**Cldn18 – Claudin-18, Mus musculus**

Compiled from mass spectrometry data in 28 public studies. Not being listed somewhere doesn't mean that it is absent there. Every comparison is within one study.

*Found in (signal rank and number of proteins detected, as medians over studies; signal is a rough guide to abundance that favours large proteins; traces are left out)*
* pancreatic cancer cells [#410 of 7100 (1 study)]
* gastric epithelial cells [#370 of 4400 (1 study)]
* lung [#830 of 5700 (19 studies, middle half 490 to 1700)]
* stomach [#1100 of 7700 (3 studies, 730 to 1300)]
* lung tumor [#1100 of 5500 (1 study)]
* alveolar type 2 cells [#1600 of 3700 (1 study)]
* iKras PDAC cells [#2300 of 5100 (1 study)]

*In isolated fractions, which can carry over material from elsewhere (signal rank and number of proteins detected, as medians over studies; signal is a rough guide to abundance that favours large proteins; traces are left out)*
* lung, nuclear extract [#730 of 7400 (1 study)]
* lung, extracellular vesicles [#560 of 2600 (1 study)]
* lung, insoluble fraction [#520 of 2000 (1 study)]

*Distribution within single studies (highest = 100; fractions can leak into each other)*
* lung 100
* lung 100, stomach 76

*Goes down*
* lung of adult C57BL/6J mice | bleomycin (21 days) vs PBS, in wild type | 1.5-fold (n=3)
* lung of mice | Bothrops jararaca venom (3 h) vs saline | 1.5-fold (n=6)

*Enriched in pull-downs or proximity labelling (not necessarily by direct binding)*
* chromatin immunoprecipitates from formaldehyde-crosslinked lung of C57BL/6N mice | BMAL1 pull-down vs IgG control, ZT4 | 2.5-fold (n=3)
* chromatin immunoprecipitates from formaldehyde-crosslinked lung of C57BL/6N mice | CLOCK pull-down vs IgG control, ZT4 | 2.2-fold (n=3)

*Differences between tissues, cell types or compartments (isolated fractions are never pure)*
* Mus musculus | lung vs kidney | quantified only in lung (n=3)
* Mus musculus nuclear extract | lung vs liver, ZT7 | quantified only in Lung ZT7 (n=3)
* Mus musculus nuclear extract | lung vs liver, ZT10 | quantified only in Lung ZT10 (n=3)